## Library-matched metabolites in whole young feeder mice (Mus musculus)

Whole young mice of the kind sold frozen as feeder animals for pet reptiles were extracted as a food sample and analysed by liquid chromatography with tandem mass spectrometry. Compounds were named by matching fragmentation spectra to public libraries, which names only a small subset of what is present.

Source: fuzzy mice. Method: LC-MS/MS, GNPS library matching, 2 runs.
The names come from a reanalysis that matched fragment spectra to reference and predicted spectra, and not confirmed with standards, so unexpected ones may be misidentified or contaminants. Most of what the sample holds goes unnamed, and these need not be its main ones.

| Metabolite | Runs seen in |
| --- | --- |
| Histidine | 2/2 |
| Tryptophan | 2/2 |
| Tyrosine | 2/2 |
| Urocanic acid | 2/2 |
| Glycerophosphocholine | 1/2 |
| N6-Succinyladenosine | 1/2 |
| Phenylalanine | 1/2 |

Urocanic acid, made from histidine by the enzyme histidase, accumulates in skin, which fits a whole-body sample. N6-succinyladenosine is an intermediate-derived product of purine nucleotide synthesis.